== BT_4713 (Glycoside hydrolase family 29), Bacteroides thetaiotaomicron ==

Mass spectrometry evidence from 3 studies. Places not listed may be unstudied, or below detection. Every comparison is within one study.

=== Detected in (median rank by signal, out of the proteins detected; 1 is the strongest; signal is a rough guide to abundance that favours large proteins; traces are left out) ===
  cultured cells	no. 1200 of 2100 (2 studies, 1100 to 1300)

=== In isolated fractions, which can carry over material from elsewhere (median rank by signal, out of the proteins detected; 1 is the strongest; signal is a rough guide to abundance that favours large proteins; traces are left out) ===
  cultured cells, membranes	no. 840 of 3200 (1 study)

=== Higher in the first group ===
  rokA (glucokinase) deletion vs wild type [whole cells of Bacteroides thetaiotaomicron VPI-5482]: 3.6× (n=5)
  rokA deletion in ppGpp0 background vs ppGpp0 alone [whole cells of Bacteroides thetaiotaomicron VPI-5482]: 5× (n=6)